## PI 35:3

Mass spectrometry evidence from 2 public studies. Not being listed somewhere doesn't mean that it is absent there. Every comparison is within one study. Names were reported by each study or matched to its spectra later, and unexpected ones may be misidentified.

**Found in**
head (Drosophila melanogaster); 1 study
liver (Mus musculus); 1 study
testis (Mus musculus); 1 study

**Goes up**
testis of 8-10 week old male C57BL/6J mice | Fads2 knockout vs wild type | 7.1-fold (n=3)